== Multifunctional 2-oxoglutarate metabolism enzyme (SCO5281), Streptomyces coelicolor ==

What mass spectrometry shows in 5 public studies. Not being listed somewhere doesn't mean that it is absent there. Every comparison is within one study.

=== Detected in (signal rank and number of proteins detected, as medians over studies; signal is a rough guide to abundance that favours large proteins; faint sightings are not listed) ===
- cultured cells | rank 74 of 1900 (4 studies, 19 to 150)

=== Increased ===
- strain 2H1I vs wild type [Streptomyces coelicolor colonies grown on SFM agar]: 1.7-fold (n=3)
- strain 9H1A vs wild type [Streptomyces coelicolor colonies grown on SFM agar]: 1.5-fold (n=3)

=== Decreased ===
- tetracycline (0.25 µg/ml, 2 h) vs untreated, in wild type [70S ribosome fractions from wild-type Streptomyces coelicolor A3(2) cells]: 1.6-fold (n=4)
- wblC deletion vs wild type, both treated with tetracycline [70S ribosome fractions from Streptomyces coelicolor A3(2) wblC deletion mutant cells vs 70S ribosome fractions from wild-type Streptomyces coelicolor A3(2) cells]: 3.6-fold (n=4)